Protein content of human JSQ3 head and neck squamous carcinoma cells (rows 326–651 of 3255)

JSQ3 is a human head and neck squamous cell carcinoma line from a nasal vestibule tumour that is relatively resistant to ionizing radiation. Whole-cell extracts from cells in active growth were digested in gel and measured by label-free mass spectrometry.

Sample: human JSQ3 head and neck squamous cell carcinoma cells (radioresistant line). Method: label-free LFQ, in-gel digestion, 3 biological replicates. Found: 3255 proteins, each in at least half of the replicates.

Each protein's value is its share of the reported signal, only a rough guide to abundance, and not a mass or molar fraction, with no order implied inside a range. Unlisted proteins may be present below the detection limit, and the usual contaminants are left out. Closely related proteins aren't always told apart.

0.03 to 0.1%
symbol	protein
ACTR2	Actin-related protein 2
ACTR3	Actin-related protein 3
ADK	Adenosine kinase
AHSA1	Activator of 90 kDa heat shock protein ATPase homolog 1
AIMP1	Aminoacyl tRNA synthase complex-interacting multifunctional protein 1
AKR1B1	Aldo-keto reductase family 1 member B1
ALDOC	Fructose-bisphosphate aldolase C
ALYREF	THO complex subunit 4
ANXA3	Annexin A3
AP2B1	AP-2 complex subunit beta
APRT	Adenine phosphoribosyltransferase
ARF1	ADP-ribosylation factor 1
ARF4	ADP-ribosylation factor 4
ARHGDIB	Rho GDP-dissociation inhibitor 2
ARPC2	Actin-related protein 2/3 complex subunit 2
ATL3	Atlastin-3
ATP1A1	Sodium/potassium-transporting ATPase subunit alpha-1
ATP2A2	Sarcoplasmic/endoplasmic reticulum calcium ATPase 2
ATP5PO	ATP synthase peripheral stalk subunit OSCP, mitochondrial
BASP1	Brain acid soluble protein 1
BZW1	eIF5-mimic protein 2
C9orf43	Uncharacterized protein C9orf43
CA2	Carbonic anhydrase 2
CACYBP	Calcyclin-binding protein
CALM1	Calmodulin
CAPG	Macrophage-capping protein
CAPNS1	Calpain small subunit 1
CAPZB	F-actin-capping protein subunit beta
CAST	Calpastatin
CAVIN1	Caveolae-associated protein 1
CBR1	Carbonyl reductase [NADPH] 1
CBX3	Chromobox protein homolog 3
CD44	CD44 antigen
CD9	CD9 antigen
CDK1	Cyclin-dependent kinase 1
CDV3	Protein CDV3 homolog
CIAPIN1	Anamorsin
CMPK1	UMP-CMP kinase
CNBP	CCHC-type zinc finger nucleic acid binding protein
COMT	Catechol O-methyltransferase
COPB1	Coatomer subunit beta
CS	Citrate synthase
CSRP1	Cysteine and glycine-rich protein 1
CSTB	Cystatin-B
CTSD	Cathepsin D
CYB5R3	NADH-cytochrome b5 reductase 3
DARS1	Aspartate--tRNA ligase, cytoplasmic
DDOST	Dolichyl-diphosphooligosaccharide--protein glycosyltransferase 48 kDa subunit
DDT	D-dopachrome decarboxylase
DDX1	ATP-dependent RNA helicase DDX1
DFFA	DNA fragmentation factor subunit alpha
DIAPH1	Protein diaphanous homolog 1
DNM1L	Dynamin-1-like protein
DPP3	Dipeptidyl peptidase 3
DSTN	Destrin
DUT	Deoxyuridine 5'-triphosphate nucleotidohydrolase, mitochondrial
EFTUD2	116 kDa U5 small nuclear ribonucleoprotein component
EGFR	Epidermal growth factor receptor
EIF1AX	Eukaryotic translation initiation factor 1A, X-chromosomal
EIF2S2	Eukaryotic translation initiation factor 2 subunit 2
EIF3C	Eukaryotic translation initiation factor 3 subunit C
EIF3E	Eukaryotic translation initiation factor 3 subunit E
EIF3G	Eukaryotic translation initiation factor 3 subunit G
EIF3I	Eukaryotic translation initiation factor 3 subunit I
EIF3J	Eukaryotic translation initiation factor 3 subunit J
EIF4B	Eukaryotic translation initiation factor 4B
EIF5	Eukaryotic translation initiation factor 5
EIF6	Eukaryotic translation initiation factor 6
ELAVL2	ELAV-like protein 2
FBL	rRNA 2'-O-methyltransferase fibrillarin
FH	Fumarate hydratase, mitochondrial
FUBP1	Far upstream element-binding protein 1
G6PD	Glucose-6-phosphate 1-dehydrogenase
GLO1	Lactoylglutathione lyase
GLRX3	Glutaredoxin-3
GLS	Glutaminase kidney isoform, mitochondrial
GLUD1	Glutamate dehydrogenase 1, mitochondrial
GMPS	GMP synthase [glutamine-hydrolyzing]
GOT1	Aspartate aminotransferase, cytoplasmic
GRPEL1	GrpE protein homolog 1, mitochondrial
H1-5	Histone H1.5
HDLBP	Vigilin
HNRNPA0	Heterogeneous nuclear ribonucleoprotein A0
HNRNPDL	Heterogeneous nuclear ribonucleoprotein D-like
HNRNPF	Heterogeneous nuclear ribonucleoprotein F
HNRNPH3	Heterogeneous nuclear ribonucleoprotein H3
HNRNPR	Heterogeneous nuclear ribonucleoprotein R
HSP90AB2P	Putative heat shock protein HSP 90-beta 2
HYOU1	Hypoxia up-regulated protein 1
IARS1	Isoleucine--tRNA ligase, cytoplasmic
ILF2	Interleukin enhancer-binding factor 2
IPO4	Importin-4
IPO7	Importin-7
ITGA6	Integrin alpha-6
JUP	Junction plakoglobin
KARS1	Lysine--tRNA ligase
KHSRP	Far upstream element-binding protein 2
LGALS1	Galectin-1
LGALS3	Galectin-3
LIMA1	LIM domain and actin-binding protein 1
LTA4H	Leukotriene A-4 hydrolase
MAGEA4	Melanoma-associated antigen 4
MAP4	Microtubule-associated protein
MARCKS	Myristoylated alanine-rich C-kinase substrate
MARS1	Methionine--tRNA ligase, cytoplasmic
MAT2A	S-adenosylmethionine synthase isoform type-2
MCM2	DNA replication licensing factor MCM2
MCM4	DNA replication licensing factor MCM4
MCM6	DNA replication licensing factor MCM6
MCM7	DNA replication licensing factor MCM7
MYBBP1A	Myb-binding protein 1A
NAMPT	Nicotinamide phosphoribosyltransferase
NELFE	Negative elongation factor E
NOLC1	Nucleolar and coiled-body phosphoprotein 1
NONO	Non-POU domain-containing octamer-binding protein
NOP2	28S rRNA (cytosine(4447)-C(5))-methyltransferase
NQO1	NAD(P)H dehydrogenase [quinone] 1
NSFL1C	NSFL1 cofactor p47
OTUB1	Ubiquitin thioesterase OTUB1
PABPC4	Polyadenylate-binding protein 4
PAICS	Bifunctional phosphoribosylaminoimidazole carboxylase/phosphoribosylaminoimidazole succinocarboxamide synthetase
PARP1	Poly [ADP-ribose] polymerase 1
PDCD6IP	Programmed cell death 6-interacting protein
PFKP	ATP-dependent 6-phosphofructokinase, platelet type
PITPNB	Phosphatidylinositol transfer protein beta isoform
PLCL2	Phosphoinositide phospholipase C
PLIN3	Perilipin-3
PNP	Purine nucleoside phosphorylase
PPM1G	Protein phosphatase 1G
PPP1CA	Serine/threonine-protein phosphatase PP1-alpha catalytic subunit
PRDX3	Thioredoxin-dependent peroxide reductase, mitochondrial
PRKCSH	Glucosidase 2 subunit beta
PSAT1	Phosphoserine aminotransferase
PSMA2	Proteasome subunit alpha type
PSMA3	Proteasome subunit alpha type-3
PSMA4	Proteasome subunit alpha type-4
PSMA6	Proteasome subunit alpha type
PSMB1	Proteasome subunit beta type-1
PSMB2	Proteasome subunit beta type-2
PSMB7	Proteasome subunit beta type-7
PSMC1	26S proteasome regulatory subunit 4
PSMC2	26S proteasome regulatory subunit 7
PSMC4	26S proteasome regulatory subunit 6B
PSMC5	26S proteasome regulatory subunit 8
PSMC6	26S protease regulatory subunit 10B
PSMD1	26S proteasome non-ATPase regulatory subunit 1
PSMD11	26S proteasome non-ATPase regulatory subunit 11
PSMD13	26S proteasome non-ATPase regulatory subunit 13
PSMD7	26S proteasome non-ATPase regulatory subunit 7
PSME3	Proteasome activator complex subunit 3
PYGL	Glycogen phosphorylase, liver form
QARS1	Glutamine--tRNA ligase
RAB1A	Ras-related protein Rab-1A
RAB5C	Ras-related protein Rab-5C
RAB6A	Ras-related protein Rab-6A
RAC1	Ras-related C3 botulinum toxin substrate 1
RALY	RNA-binding protein Raly
RANGAP1	Ran GTPase-activating protein 1
RBBP7	Histone-binding protein RBBP7
RBMX	RNA-binding motif protein, X chromosome
RCN1	Reticulocalbin-1
RPL34	Large ribosomal subunit protein eL34
RPL35A	Large ribosomal subunit protein eL33
RPL36	Large ribosomal subunit protein eL36
RPL36A	60S ribosomal protein L36a
RPS10-NUDT3	Protein RPS10-NUDT3
RPS15	40S ribosomal protein S15
RPS27	Small ribosomal subunit protein eS27
RTRAF	RNA transcription, translation and transport factor protein
RUVBL1	RuvB-like 1
RUVBL2	RuvB-like 2
S100A11	Protein S100-A11
S100A2	Protein S100-A2
SF3A1	Splicing factor 3A subunit 1
SF3A3	Splicing factor 3A subunit 3
SF3B1	Splicing factor 3B subunit 1
SF3B2	Splicing factor 3B subunit 2
SFSWAP	Splicing factor, suppressor of white-apricot homolog
SHMT2	Serine hydroxymethyltransferase, mitochondrial
SLC25A5	ADP/ATP translocase 2
SNCG	Gamma-synuclein
SNRNP200	U5 small nuclear ribonucleoprotein 200 kDa helicase
SNRPD1	Small nuclear ribonucleoprotein Sm D1
SNRPD3	Small nuclear ribonucleoprotein Sm D3
SOD1	Superoxide dismutase [Cu-Zn]
SRP14	Signal recognition particle 14 kDa protein
SRSF2	Serine/arginine-rich splicing factor 2
SRSF6	Serine/arginine-rich splicing factor 6
SSB	Lupus La protein
SSRP1	FACT complex subunit SSRP1
SUB1	Activated RNA polymerase II transcriptional coactivator p15
TALDO1	Transaldolase
TCEB2	Transcription elongation factor B polypeptide 2
TCOF1	Treacle protein
TFRC	Transferrin receptor protein 1
TMED10	Transmembrane emp24 domain-containing protein 10
TMX1	Thioredoxin-related transmembrane protein 1
TPM2	Tropomyosin beta chain
TPR	Nucleoprotein TPR
TRA2B	Transformer-2 protein homolog beta
TRAP1	Heat shock protein 75 kDa, mitochondrial
TUBA1C	Tubulin alpha-1C chain
TUBB6	Tubulin beta-6 chain
TXNDC17	Thioredoxin domain-containing protein 17
TXNDC5	Thioredoxin domain-containing protein 5
TXNRD1	Thioredoxin reductase 1, cytoplasmic
UBE2L3	Ubiquitin-conjugating enzyme E2 L3
UPF1	Regulator of nonsense transcripts 1
UQCRC2	Cytochrome b-c1 complex subunit 2, mitochondrial
VAPB	Vesicle-associated membrane protein-associated protein B/C
VARS1	Valine--tRNA ligase
VPS35	Vacuolar protein sorting-associated protein 35
WARS1	Tryptophan--tRNA ligase, cytoplasmic
XPO1	Exportin-1
YARS1	Tyrosine--tRNA ligase, cytoplasmic
YWHAH	14-3-3 protein eta
ZYX	Zyxin

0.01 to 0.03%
gene	name
ABCE1	ATP-binding cassette sub-family E member 1
ACADVL	Very long-chain specific acyl-CoA dehydrogenase, mitochondrial
ACIN1	Apoptotic chromatin condensation inducer in the nucleus
ACO2	Aconitate hydratase, mitochondrial
AIMP2	Aminoacyl tRNA synthase complex-interacting multifunctional protein 2
AK2	Adenylate kinase 2, mitochondrial
ANP32E	Acidic leucine-rich nuclear phosphoprotein 32 family member E
ANXA7	Annexin A7
ARPC3	Actin-related protein 2/3 complex subunit 3
ATP1B3	Sodium/potassium-transporting ATPase subunit beta-3
ATP5F1C	ATP synthase F(1) complex subunit gamma, mitochondrial
ATP5PB	ATP synthase peripheral stalk subunit b, mitochondrial
BCAP31	B-cell receptor-associated protein 31
BLVRB	Flavin reductase (NADPH)
C7orf55	UPF0562 protein C7orf55
CAD	CAD protein
CALU	Calumenin
CAPN2	Calpain-2 catalytic subunit
CDC37	Hsp90 co-chaperone Cdc37
CHORDC1	Cysteine and histidine-rich domain-containing protein 1
CLNS1A	Methylosome subunit pICln
CNN3	Calponin-3
COPA	Coatomer subunit alpha
COPG1	Coatomer subunit gamma-1
CORO1C	Coronin-1C
CSDE1	Cold shock domain-containing protein E1
CSNK2A1	Casein kinase II subunit alpha
CYB5B	Cytochrome b5 type B
CYRIB	CYFIP-related Rac1 interactor B
DDX17	Probable ATP-dependent RNA helicase DDX17
DNAJA2	DnaJ homolog subfamily A member 2
ECH1	Delta(3,5)-Delta(2,4)-dienoyl-CoA isomerase, mitochondrial
ECHS1	Enoyl-CoA hydratase, mitochondrial
EEA1	Early endosome antigen 1
EHD1	EH domain-containing protein 1
EIF3F	Eukaryotic translation initiation factor 3 subunit F
EIF3L	Eukaryotic translation initiation factor 3 subunit L
EIF4A3	Eukaryotic initiation factor 4A-III
ELAVL1	ELAV-like protein 1
ETFA	Electron transfer flavoprotein subunit alpha, mitochondrial
GSPT1	Eukaryotic peptide chain release factor GTP-binding subunit ERF3A
GSTO1	Glutathione S-transferase omega-1
HADHA	Trifunctional enzyme subunit alpha, mitochondrial
HINT1	Adenosine 5'-monophosphoramidase HINT1
HNRNPUL2	Heterogeneous nuclear ribonucleoprotein U-like protein 2
HPRT1	Hypoxanthine-guanine phosphoribosyltransferase
HSD17B4	Peroxisomal multifunctional enzyme type 2
IDH3A	Isocitrate dehydrogenase [NAD] subunit alpha, mitochondrial
IGF2BP3	Insulin-like growth factor 2 mRNA-binding protein 3
ITGB1	Integrin beta-1
L1RE1	LINE-1 retrotransposable element ORF1 protein
LAMC2	Laminin subunit gamma-2
LARP1	La-related protein 1
MCM3	DNA replication licensing factor MCM3
MDN1	Midasin
MKI67	Antigen KI-67
MYH14	Myosin-14
NOP58	Nucleolar protein 58
NUDT21	Cleavage and polyadenylation specificity factor subunit 5
NUP93	Nuclear pore complex protein Nup93
PGD	6-phosphogluconate dehydrogenase, decarboxylating
PHGDH	D-3-phosphoglycerate dehydrogenase
PPIF	Peptidyl-prolyl cis-trans isomerase F, mitochondrial
PRDX4	Peroxiredoxin-4
PRPF8	Pre-mRNA-processing-splicing factor 8
PRRC2C	Protein PRRC2C
PSMB6	Proteasome subunit beta type-6
PSMC3	26S protease regulatory subunit 6A
PSMD3	26S proteasome non-ATPase regulatory subunit 3
PSMD4	26S proteasome non-ATPase regulatory subunit 4
PSMD6	26S proteasome non-ATPase regulatory subunit 6
PYGB	Glycogen phosphorylase, brain form
RAD23B	UV excision repair protein RAD23 homolog B
RAP1B	Ras-related protein Rap-1b
RBM8A	RNA-binding protein 8A
RDX	Radixin
RPL37A	60S ribosomal protein L37a
RPN2	Dolichyl-diphosphooligosaccharide--protein glycosyltransferase subunit 2
RPS24	40S ribosomal protein S24
RSL1D1	Ribosomal L1 domain-containing protein 1
RTN4	Reticulon
SF1	Splicing factor 1
SLK	STE20-like serine/threonine-protein kinase
SMC3	Structural maintenance of chromosomes protein 3
SNRPA1	U2 small nuclear ribonucleoprotein A'
SNRPD2	Small nuclear ribonucleoprotein Sm D2
SRRM2	Serine/arginine repetitive matrix protein 2
SRSF5	Serine/arginine-rich splicing factor 5
SSBP1	Single-stranded DNA-binding protein, mitochondrial
SSR1	Translocon-associated protein subunit alpha
STMN1	Stathmin
SUMO2	Small ubiquitin-related modifier 2
SUPT16H	FACT complex subunit SPT16
TACSTD2	Tumor-associated calcium signal transducer 2
TBCA	Tubulin-specific chaperone A
TCEA1	Transcription elongation factor A protein 1
TJP1	Tight junction protein ZO-1
TNKS1BP1	182 kDa tankyrase-1-binding protein
TPM1	Tropomyosin alpha-1 chain
TRMT112	Multifunctional methyltransferase subunit TRM112-like protein
TSN	Translin
TTLL12	Tubulin--tyrosine ligase-like protein 12
TUBA4A	Tubulin alpha-4A chain
TUBB3	Tubulin beta-3 chain
U2AF1	Splicing factor U2AF 35 kDa subunit
UBE2D3	Ubiquitin-conjugating enzyme E2 D3
UBE2M	NEDD8-conjugating enzyme Ubc12
UBXN1	UBX domain-containing protein 1
VDAC1	Non-selective voltage-gated ion channel VDAC1